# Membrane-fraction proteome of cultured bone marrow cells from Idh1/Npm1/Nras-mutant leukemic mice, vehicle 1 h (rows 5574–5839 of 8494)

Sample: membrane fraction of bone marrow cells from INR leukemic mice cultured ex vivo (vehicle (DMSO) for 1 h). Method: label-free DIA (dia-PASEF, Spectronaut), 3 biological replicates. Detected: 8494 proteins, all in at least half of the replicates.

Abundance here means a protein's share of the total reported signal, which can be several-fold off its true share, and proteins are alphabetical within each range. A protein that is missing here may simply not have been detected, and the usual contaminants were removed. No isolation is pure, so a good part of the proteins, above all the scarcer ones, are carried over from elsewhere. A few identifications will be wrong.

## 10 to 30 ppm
- Acot11 – Acyl-coenzyme A thioesterase 11 [Q8VHQ9] [annotated in: mitochondrion and cytoplasm]
- Angptl2 – Angiopoietin-related protein 2 [Q9R045] [annotated in: secreted]
- Arl14ep – ARL14 effector protein [Q8BIX3] [annotated in: cytoplasm]
- As3mt – Arsenite methyltransferase [Q91WU5] [annotated in: cytoplasm and cytosol]
- Borcs8 – BLOC-1-related complex subunit 8 [Q9D6Y4] [annotated in: lysosome]
- Cbx8 – Chromobox protein homolog 8 [Q9QXV1] [annotated in: nucleus and chromosome]
- Cd302 – CD302 antigen [Q9DCG2] [annotated in: membrane and cell projection]
- Cebpe – CCAAT/enhancer-binding protein epsilon [Q6PZD9] [annotated in: nucleus]
- Cep43 – Centrosomal protein 43 [Q66JX5] [annotated in: cytoplasm and cytoskeleton]
- Cep85 – Centrosomal protein of 85 kDa [Q8BMK0] [annotated in: cytoplasm and cytoskeleton]
- Cklf – Chemokine-like factor [Q9DAS1] [annotated in: membrane]
- Clcn6 – H(+)/Cl(-) exchange transporter 6 [O35454] [annotated in: late endosome membrane]
- Ctcf – Transcriptional repressor CTCF [Q61164] [annotated in: nucleus and nucleoplasm]
- Ddah2 – Putative hydrolase DDAH2 [Q99LD8] [annotated in: cytoplasm and mitochondrion]
- Dvl2 – Segment polarity protein dishevelled homolog DVL-2 [Q60838] [annotated in: cell membrane and cytoplasm]
- Ebag9 – Receptor-binding cancer antigen expressed on SiSo cells [Q9D0V7] [annotated in: Golgi]
- Eef1e1 – Eukaryotic translation elongation factor 1 epsilon-1 [Q9D1M4] [annotated in: cytoplasm and nucleus]
- Eif4enif1 – Eukaryotic translation initiation factor 4E transporter [Q9EST3] [annotated in: cytoplasm and nucleus]
- Ell – RNA polymerase II elongation factor ELL [O08856] [annotated in: nucleus and cajal body]
- Fam98a – Protein FAM98A [Q3TJZ6]
- Fastkd1 – FAST kinase domain-containing protein 1, mitochondrial [Q6DI86] [annotated in: mitochondrion]
- Fastkd3 – FAST kinase domain-containing protein 3, mitochondrial [Q8BSN9] [annotated in: mitochondrion]
- Gamt – Guanidinoacetate N-methyltransferase [O35969] [annotated in: cell projection and microvillus]
- Gemin7 – Gem-associated protein 7 [Q9CWY4] [annotated in: nucleus and nucleoplasm]
- Gna14 – Guanine nucleotide-binding protein subunit alpha-14 [P30677]
- Gtf2a2 – Transcription initiation factor IIA subunit 2 [Q80ZM7] [annotated in: nucleus]
- Hdac6 – Protein deacetylase HDAC6 [Q9Z2V5] [annotated in: cytoplasm and cytoskeleton]
- Heatr5a – HEAT repeat-containing protein 5A [Q5PRF0]
- Hectd3 – E3 ubiquitin-protein ligase HECTD3 [Q3U487] [annotated in: cytoplasm and perinuclear region]
- Hps1 – BLOC-3 complex member HPS1 [O08983]
- Ikbke – Inhibitor of nuclear factor kappa-B kinase subunit epsilon [Q9R0T8] [annotated in: cytoplasm and nucleus]
- Ikbkg – NF-kappa-B essential modulator [O88522] [annotated in: cytoplasm and nucleus]
- Il6st – Interleukin-6 receptor subunit beta [Q00560] [annotated in: cell membrane]
- Irgq – Immunity-related GTPase family Q protein [Q8VIM9] [annotated in: lysosome and cytoplasmic vesicle]
- Ivns1abp – Influenza virus NS1A-binding protein homolog [Q920Q8] [annotated in: cytoplasm and cytoskeleton]
- Jak3 – Tyrosine-protein kinase JAK3 [Q62137] [annotated in: endomembrane system and cytoplasm]
- Jund – Transcription factor JunD [P15066] [annotated in: nucleus]
- Kansl1 – KAT8 regulatory NSL complex subunit 1 [Q80TG1] [annotated in: nucleus and chromosome]
- Kat6b – Histone acetyltransferase KAT6B [Q8BRB7] [annotated in: nucleus]
- Klhl9 – Kelch-like protein 9 [Q6ZPT1]
- Lilrb4b – Leukocyte immunoglobulin-like receptor subfamily B member 4B [Q61450] [annotated in: cell membrane]
- Lrrc20 – Leucine-rich repeat-containing protein 20 [Q8CI70]
- Mettl17 – Ribosome assembly protein METTL17, mitochondrial [Q3U2U7] [annotated in: mitochondrion]
- Mfap3 – Microfibril-associated glycoprotein 3 [Q922T2] [annotated in: cell membrane]
- Mon1a – Vacuolar fusion protein MON1 homolog A [Q6PDG8]
- Mospd3 – Motile sperm domain-containing protein 3 [Q8BGG6] [annotated in: membrane]
- Msi2 – RNA-binding protein Musashi homolog 2 [Q920Q6] [annotated in: cytoplasm]
- Msrb1 – Methionine-R-sulfoxide reductase B1 [Q9JLC3] [annotated in: cytoplasm and nucleus]
- Mtf2 – Metal-response element-binding transcription factor 2 [Q02395] [annotated in: nucleus]
- Nabp2 – SOSS complex subunit B1 [Q8R2Y9] [annotated in: nucleus]
- Nedd4 – E3 ubiquitin-protein ligase NEDD4 [P46935] [annotated in: cytoplasm and nucleus]
- Nedd9 – Enhancer of filamentation 1 [O35177] [annotated in: cytoplasm and cell cortex]
- Nsun5 – 28S rRNA (cytosine-C(5))-methyltransferase [Q8K4F6] [annotated in: nucleus and nucleolus]
- Ocrl – Inositol polyphosphate 5-phosphatase OCRL [Q6NVF0] [annotated in: cytoplasmic vesicle and phagosome membrane]
- Orai1 – Calcium release-activated calcium channel protein 1 [Q8BWG9] [annotated in: cell membrane and basolateral cell membrane]
- Pak4 – Serine/threonine-protein kinase PAK 4 [Q8BTW9] [annotated in: cytoplasm]
- Pank3 – Pantothenate kinase 3 [Q8R2W9] [annotated in: cytoplasm]
- Plekhb2 – Pleckstrin homology domain-containing family B member 2 [Q9QZC7] [annotated in: recycling endosome membrane]
- Plpp5 – Phospholipid phosphatase 5 [Q3UMZ3] [annotated in: cell membrane]
- Polr2d – DNA-directed RNA polymerase II subunit RPB4 [Q9D7M8] [annotated in: nucleus]
- Pop4 – Ribonuclease P protein subunit p29 [Q9CR08] [annotated in: nucleus and nucleolus]
- Ppp1r9b – Neurabin-2 [Q6R891] [annotated in: cytoplasm and cytoskeleton]
- Prkd2 – Serine/threonine-protein kinase D2 [Q8BZ03] [annotated in: cytoplasm and cell membrane]
- Prkrip1 – PRKR-interacting protein 1 [Q9CWV6] [annotated in: nucleus and nucleolus]
- Prxl2c – Peroxiredoxin-like 2C [Q9D1A0]
- Q8R092 – Protein C1orf43 homolog [annotated in: membrane and Golgi]
- Rfk – Riboflavin kinase [Q8CFV9] [annotated in: cytoplasm]
- Ripor1 – Rho family-interacting cell polarization regulator 1 [Q68FE6] [annotated in: cytoplasm and Golgi]
- Rnf139 – E3 ubiquitin-protein ligase RNF139 [Q7TMV1] [annotated in: endoplasmic reticulum]
- Rnf214 – RING finger protein 214 [Q8BFU3]
- Rps6ka2 – Ribosomal protein S6 kinase alpha-2 [Q9WUT3] [annotated in: nucleus and cytoplasm]
- Rsad2 – S-adenosylmethionine-dependent nucleotide dehydratase RSAD2 [Q8CBB9] [annotated in: endoplasmic reticulum and Golgi]
- Rusc1 – AP-4 complex accessory subunit RUSC1 [Q8BG26] [annotated in: cytoplasm and nucleus]
- Samd9l – Sterile alpha motif domain-containing protein 9-like [Q69Z37] [annotated in: early endosome and mitochondrion]
- Sh2b2 – SH2B adapter protein 2 [Q9JID9] [annotated in: cytoplasm and cell membrane]
- Slc25a40 – Mitochondrial glutathione transporter SLC25A40 [Q8BGP6] [annotated in: mitochondrion]
- Slc67a1 – Solute carrier family 22 member 18 [Q78KK3] [annotated in: apical cell membrane]
- Smad5 – Mothers against decapentaplegic homolog 5 [P97454] [annotated in: cytoplasm and nucleus]
- Snx10 – Sorting nexin-10 [Q9CWT3] [annotated in: cytoplasm and endosome membrane]
- Stxbp1 – Syntaxin-binding protein 1 [O08599] [annotated in: cytoplasm and cytosol]
- Suco – SUN domain-containing ossification factor [Q8C341] [annotated in: rough endoplasmic reticulum membrane]
- Sult1a1 – Sulfotransferase 1A1 [P52840] [annotated in: cytoplasm]
- Sys1 – Protein SYS1 homolog [Q78S06] [annotated in: Golgi]
- Tafazzin – Tafazzin [Q91WF0] [annotated in: mitochondrion]
- Tbpl1 – TATA box-binding protein-like 1 [P62340] [annotated in: cytoplasm and nucleus]
- Tlk2 – Serine/threonine-protein kinase tousled-like 2 [O55047] [annotated in: nucleus and nucleoplasm]
- Tlr3 – Toll-like receptor 3 [Q99MB1] [annotated in: endoplasmic reticulum and endosome membrane]
- Tmem131l – Transmembrane protein 131-like [Q3U3D7] [annotated in: cell membrane and endoplasmic reticulum]
- Tp53bp1 – TP53-binding protein 1 [P70399] [annotated in: nucleus and chromosome]
- Trim30a – Tripartite motif-containing protein 30A [P15533] [annotated in: cytoplasm and nucleus]
- Trps1 – Zinc finger transcription factor Trps1 [Q925H1] [annotated in: nucleus]
- Tsr2 – Pre-rRNA-processing protein TSR2 homolog [Q8C8T8]
- Ubap1 – Ubiquitin-associated protein 1 [Q8BH48] [annotated in: cytoplasm and cytosol]
- Uri1 – Unconventional prefoldin RPB5 interactor [Q3TLD5] [annotated in: nucleus and cytoplasm]
- Utp11 – Probable U3 small nucleolar RNA-associated protein 11 [Q9CZJ1] [annotated in: nucleus and nucleolus]
- Wdfy3 – WD repeat and FYVE domain-containing protein 3 [Q6VNB8] [annotated in: nucleus and cytoplasm]
- Zbtb1 – Zinc finger and BTB domain-containing protein 1 [Q91VL9] [annotated in: nucleus and nucleoplasm]
- Zdhhc16 – Palmitoyltransferase ZDHHC16 [Q9ESG8] [annotated in: endoplasmic reticulum]
- Znf668 – Zinc finger protein 668 [Q8K2R5] [annotated in: nucleus]

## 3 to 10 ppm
- Abcg1 – ATP-binding cassette sub-family G member 1 [Q64343] [annotated in: endoplasmic reticulum and Golgi]
- Akr1b8 – Aldose reductase-related protein 2 [P45377] [annotated in: cytoplasm]
- Ammecr1l – AMMECR1-like protein [Q8JZZ6]
- Ankib1 – Ankyrin repeat and IBR domain-containing protein 1 [Q6ZPS6]
- Apba3 – Amyloid-beta A4 precursor protein-binding family A member 3 [O88888] [annotated in: cytoplasm and perinuclear region]
- Aplp2 – Amyloid beta precursor like protein 2 [Q06335] [annotated in: cell membrane and nucleus]
- Aptx – Aprataxin [Q7TQC5] [annotated in: nucleus and nucleoplasm]
- Aqp1 – Aquaporin-1 [Q02013] [annotated in: cell membrane]
- Arhgap11a – Rho GTPase-activating protein 11A [Q80Y19] [annotated in: nucleus]
- Ascc3 – Activating signal cointegrator 1 complex subunit 3 [E9PZJ8] [annotated in: nucleus and cytoplasm]
- Ate1 – Arginyl-tRNA--protein transferase 1 [Q9Z2A5] [annotated in: nucleus and cytoplasm]
- Atf6 – Cyclic AMP-dependent transcription factor ATF-6 alpha [F6VAN0] [annotated in: endoplasmic reticulum and Golgi]
- Atp8b3 – Phospholipid-transporting ATPase IK [Q6UQ17] [annotated in: cytoplasmic vesicle and secretory vesicle]
- Atpsckmt – ATP synthase subunit C lysine N-methyltransferase [Q9D1Z3] [annotated in: mitochondrion]
- B3galnt2 – UDP-GalNAc:beta-1,3-N-acetylgalactosaminyltransferase 2 [Q8BG28] [annotated in: Golgi and endoplasmic reticulum]
- Bcor – BCL-6 corepressor [Q8CGN4] [annotated in: nucleus]
- Blm – RecQ-like DNA helicase BLM [O88700] [annotated in: nucleus]
- Blzf1 – Golgin-45 [Q8R2X8] [annotated in: Golgi]
- Brd7 – Bromodomain-containing protein 7 [O88665] [annotated in: nucleus and chromosome]
- Cactin – Splicing factor Cactin [Q9CS00] [annotated in: nucleus and cytoplasm]
- Capn7 – Calpain-7 [Q9R1S8] [annotated in: nucleus]
- Casc3 – Protein CASC3 [Q8K3W3] [annotated in: cytoplasm and perinuclear region]
- Casp9 – Caspase-9 [Q8C3Q9]
- Cav1 – Caveolin-1 [P49817] [annotated in: Golgi and cell membrane]
- Cbr2 – Carbonyl reductase [NADPH] 2 [P08074] [annotated in: mitochondrion]
- Cc2d1a – Coiled-coil and C2 domain-containing protein 1A [Q8K1A6] [annotated in: cytoplasm and nucleus]
- Ccdc6 – Coiled-coil domain-containing protein 6 [D3YZP9] [annotated in: cytoplasm and cytoskeleton]
- Ccr5 – C-C chemokine receptor type 5 [P51682] [annotated in: cell membrane]
- Cdh13 – Cadherin-13 [Q9WTR5] [annotated in: cell membrane and cytoplasm]
- Cep131 – Centrosomal protein of 131 kDa [Q62036] [annotated in: cytoplasm and cytoskeleton]
- Cep76 – Centrosomal protein of 76 kDa [Q0VEJ0] [annotated in: cytoplasm and cytoskeleton]
- Chchd7 – Coiled-coil-helix-coiled-coil-helix domain-containing protein 7 [Q8K2Q5] [annotated in: mitochondrion]
- Chml – Rab proteins geranylgeranyltransferase component A 2 [Q9QZD5] [annotated in: cytoplasm and cytosol]
- Coa5 – Cytochrome c oxidase assembly factor 5 [Q99M07]
- Cyb5r4 – Cytochrome b5 reductase 4 [Q3TDX8] [annotated in: endoplasmic reticulum]
- Cyp39a1 – 24-hydroxycholesterol 7-alpha-hydroxylase [Q9JKJ9] [annotated in: endoplasmic reticulum and microsome membrane]
- Cyth1 – Cytohesin-1 [Q9QX11] [annotated in: cell membrane and cytoplasm]
- Dcaf5 – DDB1- and CUL4-associated factor 5 [Q80T85]
- Ddx52 – Probable ATP-dependent RNA helicase DDX52 [Q8K301] [annotated in: nucleus and nucleolus]
- Ddx55 – ATP-dependent RNA helicase DDX55 [Q6ZPL9] [annotated in: nucleus and nucleoplasm]
- Dennd1b – DENN domain-containing protein 1B [Q3U1T9] [annotated in: cytoplasm and cytosol]
- Dennd6a – Protein DENND6A [Q8BH65] [annotated in: recycling endosome and cytoplasm]
- Dnajc4 – DnaJ homolog subfamily C member 4 [Q9D844] [annotated in: membrane]
- Dtx2 – Probable E3 ubiquitin-protein ligase DTX2 [Q8R3P2] [annotated in: cytoplasm and nucleus]
- Eif1ax – Eukaryotic translation initiation factor 1A, X-chromosomal [Q8BMJ3] [annotated in: cytoplasm]
- Eif4e3 – Eukaryotic translation initiation factor 4E type 3 [Q9DBB5]
- Eml4 – Echinoderm microtubule-associated protein-like 4 [Q3UMY5] [annotated in: cytoplasm and cytoskeleton]
- Etfrf1 – Electron transfer flavoprotein regulatory factor 1 [Q91V16] [annotated in: mitochondrion]
- Etv3 – ETS translocation variant 3 [Q8R4Z4] [annotated in: nucleus]
- F2 – Prothrombin [P19221]
- Faah – Fatty-acid amide hydrolase 1 [O08914] [annotated in: endoplasmic reticulum and Golgi]
- Fam111a – Serine protease FAM111A [Q9D2L9] [annotated in: nucleus and chromosome]
- Fam185a – Protein FAM185A [Q7TPD2]
- Gas2l3 – GAS2-like protein 3 [Q3UWW6] [annotated in: cytoplasm and cytoskeleton]
- Gatc – Glutamyl-tRNA(Gln) amidotransferase subunit C, mitochondrial [Q8CBY0] [annotated in: mitochondrion]
- Gemin2 – Gem-associated protein 2 [Q9CQQ4] [annotated in: nucleus and gem]
- Gga3 – ADP-ribosylation factor-binding protein GGA3 [Q8BMI3] [annotated in: Golgi and endosome membrane]
- Gimap1 – GTPase IMAP family member 1 [P70224] [annotated in: endoplasmic reticulum and Golgi]
- Gins4 – DNA replication complex GINS protein SLD5 [Q99LZ3] [annotated in: nucleus and chromosome]
- Gle1 – mRNA export factor GLE1 [Q8R322] [annotated in: nucleus and cytoplasm]
- Gse1 – Genetic suppressor element 1 [Q3U3C9]
- Gsta4 – Glutathione S-transferase A4 [P24472] [annotated in: cytoplasm]
- Gtf2h2 – General transcription factor IIH subunit 2 [Q9JIB4] [annotated in: nucleus]
- Guk1 – Guanylate kinase [Q64520] [annotated in: photoreceptor inner segment and cytoplasm]
- Helz – Probable helicase with zinc finger domain [Q6DFV5] [annotated in: nucleus]
- Ifi203 – Interferon-activable protein 203 [O35368] [annotated in: nucleus]
- Ikzf2 – Zinc finger protein Helios [P81183] [annotated in: nucleus]
- Ing1 – Inhibitor of growth protein 1 [Q9QXV3] [annotated in: nucleus]
- Inpp5b – Type II inositol 1,4,5-trisphosphate 5-phosphatase [Q8K337] [annotated in: cytoplasm and cytosol]
- Jmjd8 – JmjC domain-containing protein 8 [Q3TA59] [annotated in: endoplasmic reticulum and cytoplasm]
- Jup – Junction plakoglobin [Q02257] [annotated in: cell junction and adherens junction]
- Kctd3 – BTB/POZ domain-containing protein KCTD3 [Q8BFX3] [annotated in: cell membrane]
- Kdm1b – Lysine-specific histone demethylase 1B [Q8CIG3] [annotated in: nucleus and chromosome]
- Kif23 – Kinesin-like protein KIF23 [E9Q5G3] [annotated in: nucleus and cytoplasm]
- Knop1 – Lysine-rich nucleolar protein 1 [Q9Z2Q2] [annotated in: nucleus and nucleolus]
- Lage3 – EKC/KEOPS complex subunit Lage3 [Q9CR70] [annotated in: cytoplasm and nucleus]
- Lrp10 – Low-density lipoprotein receptor-related protein 10 [Q7TQH7] [annotated in: membrane and coated pit]
- Lysmd3 – LysM and putative peptidoglycan-binding domain-containing protein 3 [Q99LE3] [annotated in: cell membrane and Golgi]
- Mbtps2 – Membrane-bound transcription factor site-2 protease [Q8CHX6] [annotated in: membrane and cytoplasm]
- Med13 – Mediator of RNA polymerase II transcription subunit 13 [Q5SWW4] [annotated in: nucleus]
- Med26 – Mediator of RNA polymerase II transcription subunit 26 [Q7TN02] [annotated in: nucleus]
- Med31 – Mediator of RNA polymerase II transcription subunit 31 [Q9CXU1] [annotated in: nucleus]
- Mettl13 – eEF1A lysine and N-terminal methyltransferase [Q91YR5] [annotated in: cytoplasm and nucleus]
- Mettl18 – Histidine protein methyltransferase 1 homolog [Q9CZ09] [annotated in: cytoplasm and cytosol]
- Mfng – Beta-1,3-N-acetylglucosaminyltransferase manic fringe [O09008] [annotated in: Golgi]
- Mier1 – Mesoderm induction early response protein 1 [Q5UAK0] [annotated in: nucleus]
- Mif4gd – MIF4G domain-containing protein [Q3UBZ5] [annotated in: cytoplasm and nucleus]
- Mpg – DNA-3-methyladenine glycosylase [Q04841] [annotated in: cytoplasm and mitochondrion]
- Msh3 – DNA mismatch repair protein Msh3 [P13705]
- Mtif3 – Translation initiation factor IF-3, mitochondrial [Q9CZD5] [annotated in: mitochondrion]
- Mtmr10 – Myotubularin-related protein 10 [Q7TPM9]
- Nabp1 – SOSS complex subunit B2 [Q8BGW5] [annotated in: nucleus]
- Nf2 – Merlin [P46662] [annotated in: cell membrane and cell projection]
- Nipal3 – NIPA-like protein 3 [Q8BGN5] [annotated in: membrane]
- Nol12 – Nucleolar protein 12 [Q8BG17] [annotated in: nucleus and nucleolus]
- Nsl1 – Kinetochore-associated protein NSL1 homolog [Q8K305] [annotated in: nucleus and chromosome]
- Nsmce3 – Non-structural maintenance of chromosomes element 3 homolog [Q9CPR8] [annotated in: cytoplasm and nucleus]
- Nudt14 – Uridine diphosphate glucose pyrophosphatase NUDT14 [Q9D142] [annotated in: cytoplasm]
- Oas3 – 2'-5'-oligoadenylate synthase 3 [Q8VI93] [annotated in: cytoplasm and nucleus]
- Oma1 – Metalloendopeptidase OMA1, mitochondrial [Q9D8H7] [annotated in: mitochondrion]
- Orai2 – Protein orai-2 [Q8BH10] [annotated in: cell membrane]
- Orc3 – Origin recognition complex subunit 3 [Q9JK30] [annotated in: nucleus and chromosome]
- Pdss1 – All trans-polyprenyl-diphosphate synthase PDSS1 [Q33DR2] [annotated in: mitochondrion]
- Phf12 – PHD finger protein 12 [Q5SPL2] [annotated in: nucleus]
- Phf14 – PHD finger protein 14 [Q9D4H9] [annotated in: nucleus and chromosome]
- Phf20l1 – PHD finger protein 20-like protein 1 [Q8CCJ9] [annotated in: nucleus]
- Phpt1 – 14 kDa phosphohistidine phosphatase [Q9DAK9] [annotated in: cytoplasm]
- Pir – Pirin [Q9D711] [annotated in: nucleus and cytoplasm]
- Plcl2 – Inactive phospholipase C-like protein 2 [Q8K394] [annotated in: cytoplasm]
- Plvap – Plasmalemma vesicle-associated protein [Q91VC4] [annotated in: cell membrane and membrane]
- Pmp2 – Myelin P2 protein [P24526] [annotated in: cytoplasm]
- Polr1d – DNA-directed RNA polymerases I and III subunit RPAC2 [P97304] [annotated in: nucleus and nucleolus]
- Pomgnt1 – Protein O-linked-mannose beta-1,2-N-acetylglucosaminyltransferase 1 [Q91X88] [annotated in: Golgi]
- Pou2f2 – POU domain, class 2, transcription factor 2 [Q00196] [annotated in: cytoplasm and nucleus]
- Ppcs – Phosphopantothenate--cysteine ligase [Q8VDG5]
- Ppp1r2 – Protein phosphatase inhibitor 2 [Q9DCL8]
- Ppp4r3b – Serine/threonine-protein phosphatase 4 regulatory subunit 3B [Q922R5] [annotated in: cytoplasm and cytoskeleton]
- Prkag1 – 5'-AMP-activated protein kinase subunit gamma-1 [O54950]
- Psd4 – PH and SEC7 domain-containing protein 4 [Q8BLR5] [annotated in: cell membrane and cell projection]
- Ptprf – Receptor-type tyrosine-protein phosphatase F [A2A8L5] [annotated in: membrane]
- Ptprs – Receptor-type tyrosine-protein phosphatase S [B0V2N1] [annotated in: cell membrane and cell projection]
- Q9CWB7 – Glutaredoxin-like protein C5orf63 homolog
- Qsox1 – Sulfhydryl oxidase 1 [Q8BND5] [annotated in: Golgi and secreted]
- Rai1 – Retinoic acid-induced protein 1 [Q61818] [annotated in: cytoplasm and nucleus]
- Rfx2 – DNA-binding protein RFX2 [P48379] [annotated in: nucleus and cytoplasm]
- Rhoq – Rho-related GTP-binding protein RhoQ [Q8R527] [annotated in: cytoplasm and cell membrane]
- Ric8b – Chaperone Ric-8B [Q80XE1] [annotated in: cytoplasm and cell cortex]
- Rit1 – GTP-binding protein Rit1 [P70426] [annotated in: cell membrane]
- Rnf6 – E3 ubiquitin-protein ligase RNF6 [Q9DBU5] [annotated in: nucleus and cytoplasm]
- Rnf7 – RING-box protein 2 [Q9WTZ1] [annotated in: cytoplasm and nucleus]
- Rogdi – Protein rogdi homolog [Q3TDK6] [annotated in: nucleus and presynapse]
- Rwdd2b – RWD domain-containing protein 2B [Q99M03]
- Scyl3 – Protein-associating with the carboxyl-terminal domain of ezrin [Q9DBQ7] [annotated in: cytoplasm and Golgi]
- Sema4b – Semaphorin-4B [Q62179] [annotated in: membrane]
- Senp7 – Sentrin-specific protease 7 [Q8BUH8] [annotated in: cytoplasm]
- Serpina1d – Alpha-1-antitrypsin 1-4 [Q00897] [annotated in: secreted]
- Slc8a1 – Sodium/calcium exchanger 1 [P70414] [annotated in: cell membrane]
- Smc6 – Structural maintenance of chromosomes protein 6 [Q924W5] [annotated in: nucleus and chromosome]
- Snx19 – Sorting nexin-19 [Q6P4T1] [annotated in: early endosome membrane and cytoplasmic vesicle membrane]
- Stau1 – Double-stranded RNA-binding protein Staufen homolog 1 [Q9Z108] [annotated in: cytoplasm and rough endoplasmic reticulum]
- Tacc3 – Transforming acidic coiled-coil-containing protein 3 [Q9JJ11] [annotated in: cytoplasm and cytoskeleton]
- Taf10 – Transcription initiation factor TFIID subunit 10 [Q8K0H5] [annotated in: nucleus]
- Tasl – TLR adapter interacting with SLC15A4 on the lysosome [Q9D3J9] [annotated in: lysosome and endosome membrane]
- Tbce – Tubulin-specific chaperone E [Q8CIV8] [annotated in: cytoplasm and cytoskeleton]
- Tbcel – Tubulin-specific chaperone cofactor E-like protein [Q8C5W3] [annotated in: cytoplasm and cytoskeleton]
- Tmem87b – Transmembrane protein 87B [Q8BKU8] [annotated in: Golgi]
- Tmem94 – Transmembrane protein 94 [Q7TSH8] [annotated in: endoplasmic reticulum]
- Tox4 – TOX high mobility group box family member 4 [Q8BU11] [annotated in: nucleus and chromosome]
- Traf7 – E3 ubiquitin-protein ligase TRAF7 [Q922B6] [annotated in: cytoplasmic vesicle and cytoplasm]
- Trappc6a – Trafficking protein particle complex subunit 6A [Q78XR0] [annotated in: Golgi and endoplasmic reticulum]
- Trmt1 – tRNA (guanine(26)-N(2))-dimethyltransferase [Q3TX08] [annotated in: mitochondrion and nucleus]
- Tut7 – Terminal uridylyltransferase 7 [Q5BLK4] [annotated in: cytoplasm]
- Txlng – Gamma-taxilin [Q8BHN1] [annotated in: nucleus and cytoplasm]
- Ube2g1 – Ubiquitin-conjugating enzyme E2 G1 [P62254]
- Uevld – Ubiquitin-conjugating enzyme E2 variant 3 [Q3U1V6]
- Usp12 – Ubiquitin carboxyl-terminal hydrolase 12 [Q9D9M2] [annotated in: nucleus and cytoplasm]
- Usp48 – Ubiquitin carboxyl-terminal hydrolase 48 [Q3V0C5] [annotated in: cytoplasm and nucleus]
- Vipas39 – Spermatogenesis-defective protein 39 homolog [Q8BGQ1] [annotated in: cytoplasm and cytoplasmic vesicle]
- Vps13b – Intermembrane lipid transfer protein VPS13B [Q80TY5] [annotated in: recycling endosome membrane and cytoplasmic vesicle]
- Vps50 – Syndetin [Q8CI71] [annotated in: recycling endosome and membrane]
- Wdr13 – WD repeat-containing protein 13 [Q91V09] [annotated in: nucleus]
- Wdr6 – tRNA (34-2'-O)-methyltransferase regulator WDR6 [Q99ME2] [annotated in: cytoplasm]
- Zdhhc18 – Palmitoyltransferase ZDHHC18 [Q5Y5T2] [annotated in: Golgi]
- Zfyve1 – Zinc finger FYVE domain-containing protein 1 [Q810J8] [annotated in: Golgi and endoplasmic reticulum]
- Zmiz2 – Zinc finger MIZ domain-containing protein 2 [Q8CIE2] [annotated in: nucleus]
- Znf654 – Zinc finger protein 654 [Q9DAU9] [annotated in: nucleus]
- Znf687 – Zinc finger protein 687 [Q9D2D7] [annotated in: cytoplasm and nucleus]